**PF3D7_0626800 Pyruvate kinase, Plasmodium falciparum [C6KTA4]**

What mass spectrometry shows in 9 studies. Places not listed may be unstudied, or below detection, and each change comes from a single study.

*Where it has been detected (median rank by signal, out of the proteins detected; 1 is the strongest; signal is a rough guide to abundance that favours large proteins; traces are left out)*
asexual blood stage (Plasmodium falciparum with Homo sapiens); #34 of 5900 (1 study)
stage V gametocytes; #28 of 2300 (1 study)
cultured cells; #35 of 3500 (3 studies, 25 to 45)
gametocytes; #330 of 4300 (1 study)
cultured cells (Plasmodium falciparum with Homo sapiens); #520 of 2500 (1 study)

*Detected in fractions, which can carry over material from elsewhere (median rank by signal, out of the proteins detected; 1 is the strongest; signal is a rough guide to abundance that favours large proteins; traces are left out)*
gametocytes, 25-35% sucrose fraction; #37 of 1600 (1 study)
gametocytes, 45-60% sucrose fraction; #150 of 1700 (1 study)
gametocytes, 35-45% sucrose fraction; #160 of 1700 (1 study)

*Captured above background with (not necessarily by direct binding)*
anti-HA immunoprecipitates from Plasmodium falciparum DiCre clone II3 parasites in human erythrocytes at 16 h post-invasion; PfAP2-P-3HA pull-down vs control pull-down: 2.7x (n=3)
click-chemistry pull-downs of alkylated proteins from Plasmodium falciparum-infected human red blood cells; OZ727 probe (1 h) vs DMSO: 3.5x (n=6)